== VAMP-like protein YKT61 (YKT61) in Arabidopsis thaliana ==

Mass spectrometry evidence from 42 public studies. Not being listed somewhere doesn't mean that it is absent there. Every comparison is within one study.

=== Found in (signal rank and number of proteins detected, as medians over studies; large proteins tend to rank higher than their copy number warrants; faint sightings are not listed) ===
* seed  no. 960 of 7800 (1 study)
* root  no. 950 of 5700 (6 studies, 410 to 2600)
* shoot  no. 1300 of 5200 (4 studies, 530 to 2000)
* cultured cells  no. 1600 of 4700 (2 studies, 1400 to 1800)
* leaf epidermis (Arabidopsis thaliana with Fusarium graminearum)  no. 1500 of 3600 (1 study)
* cell suspension culture  no. 1800 of 4800 (1 study)
* leaf epidermis  no. 1600 of 3700 (1 study)
* whole plant  no. 1800 of 4600 (4 studies, 1500 to 2000)
* rosette  no. 1800 of 4600 (2 studies, 1400 to 2200)
* seedling  no. 2000 of 4700 (15 studies, middle half 1500 to 2900)
* leaf  no. 2000 of 3200 (3 studies, 2000 to 2200)
* mature pollen  no. 2500 of 3700 (1 study)

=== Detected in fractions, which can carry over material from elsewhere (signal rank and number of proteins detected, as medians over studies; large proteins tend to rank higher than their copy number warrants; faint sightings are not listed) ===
* chloroplasts  no. 990 of 3700 (1 study)
* cultured cells, clathrin-coated vesicles  no. 1000 of 3400 (1 study)

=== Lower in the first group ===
* pNHP1 line vs wild type — leaves of 28-day-old Arabidopsis thaliana plants — 1.8-fold (n=3)
* imbibed (48 h) vs after-ripened seeds, monosomal fraction — seeds of Arabidopsis thaliana accession Cvi-0 — 1.9-fold (n=3)
* bpg2 mutant with heterozygous uS10c deletion vs wild type — 3-day-old Arabidopsis thaliana seedlings — 1.7-fold (n=3)
* light-grown vs dark-grown — Arabidopsis thaliana cell suspension cultures — 1.6-fold (n=4)

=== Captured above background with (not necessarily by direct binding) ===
* PNET1-TurboID pull-down vs wild type — streptavidin pull-downs of biotinylated proteins from 4-day-old Arabidopsis thaliana seedlings — quantified only in PNET1-TurboID (n=2)
* TurboID-ROP6 pull-down vs TurboID-YFP alone, both mock-treated — streptavidin pull-downs from 7-day-old Arabidopsis thaliana seedlings expressing TurboID-Venus-ROP6 vs streptavidin pull-downs from 7-day-old Arabidopsis thaliana seedlings expressing TurboID-YFP — 4.4-fold (n=3)
* NRL5-miniTurbo pull-down vs promoter-only YFP-miniTurbo, both under low water potential — miniTurbo proximity-labelling pull-downs from Arabidopsis thaliana seedlings — 2.3-fold (n=4)